# AAEL009617 Eukaryotic translation initiation factor 3 subunit L in Aedes aegypti [Q16FL6]

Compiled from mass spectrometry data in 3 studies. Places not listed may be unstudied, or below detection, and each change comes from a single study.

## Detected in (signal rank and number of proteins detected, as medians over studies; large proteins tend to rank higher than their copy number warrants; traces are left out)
• midgut: #360 of 2900 (1 study)
• Aag-2 cells (Aedes aegypti with Chikungunya virus): #310 of 1300 (1 study)
• Aag-2 cells: #410 of 1400 (1 study)
• embryo (Aedes aegypti with Wolbachia pipientis): #400 of 1000 (1 study)
• testis (Aedes aegypti with Wolbachia pipientis): #740 of 2400 (1 study)